# C17H12.4, Carboxylesterase type B domain-containing protein in Caenorhabditis elegans

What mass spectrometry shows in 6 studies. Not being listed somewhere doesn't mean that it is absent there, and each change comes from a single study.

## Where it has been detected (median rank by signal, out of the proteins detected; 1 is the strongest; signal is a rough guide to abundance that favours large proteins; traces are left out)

* dauer larva  #1600 of 3100 (1 study)
* whole body  #2700 of 5300 (3 studies, 1500 to 3400)
* L4 larva  #3200 of 6000 (1 study)

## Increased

* whole L1 larvae of Caenorhabditis elegans (wild type N2) | UV-B (60 mJ/cm2, 6 h) vs mock treatment | 1.7× (n=5)
* whole L1 larvae of Caenorhabditis elegans lin-52(n771) mutants | UV-B (60 mJ/cm2, 6 h) vs mock treatment | 1.8× (n=5)
* whole adult C. elegans worms | day 15 vs day 1 of adulthood, wild type | 2.3× (n=4)

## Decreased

* whole daf-2(e1370) mutant Caenorhabditis elegans larvae | L3 larvae (exiting dauer) vs dauer larvae | quantified only in dauer (n=3)